== Heatr1 – HEAT repeat-containing protein 1 in Rattus norvegicus [D3ZL86] ==

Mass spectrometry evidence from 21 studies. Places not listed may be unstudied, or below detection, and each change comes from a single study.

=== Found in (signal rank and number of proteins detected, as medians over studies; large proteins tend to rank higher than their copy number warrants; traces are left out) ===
* heart primordium	#740 of 7200 (1 study)
* primitive heart tube	#1200 of 7100 (1 study)
* RCS cells	#810 of 3400 (1 study)
* biotube graft	#830 of 1600 (1 study)
* astrocytes	#1500 of 3700 (1 study)
* INS-1 cells	#1800 of 4600 (1 study)
* neurointermediate lobe of pituitary	#2700 of 7800 (1 study)
* prostate	#2100 of 3900 (1 study)
* PC12 cells	#2300 of 3600 (1 study)
* cardiomyocytes	#2900 of 5500 (1 study)
* heart	#3400 of 6700 (1 study)
* R28 cells	#2800 of 4200 (1 study)
* Sertoli cells	#2900 of 4400 (1 study)
* liver	#3200 of 5200 (2 studies, 2200 to 4200)
* cortical neurons	#3100 of 4700 (1 study)
* bone marrow mesenchymal stromal cells	#4200 of 7300 (1 study)
* INS-1E cells	#5000 of 10000 (1 study)
* NR8383 cells	#3800 of 6000 (1 study)
* kidney tubules	#3900 of 5900 (1 study)

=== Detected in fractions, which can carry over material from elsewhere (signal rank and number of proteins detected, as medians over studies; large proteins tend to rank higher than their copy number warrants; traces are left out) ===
* INS-1E cells, nucleus	#1300 of 9300 (1 study)
* L6 myoblasts, membranes	#1400 of 6200 (1 study)

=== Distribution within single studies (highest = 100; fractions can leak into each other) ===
* fractions of INS-1E cells: nucleus 100, whole 8, membranes 8, cytoplasm 1

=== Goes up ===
* neonatal rat ventricular myocytes in culture; Tbx18 transduction vs GFP transduction: 1.4x (n=5)

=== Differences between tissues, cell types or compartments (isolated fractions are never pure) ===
* Rattus norvegicus INS-1E cells; cytoplasm vs total lysate: 7.6x lower (n=3)
* Rattus norvegicus INS-1E cells; nucleus vs total lysate: 11x higher (n=3)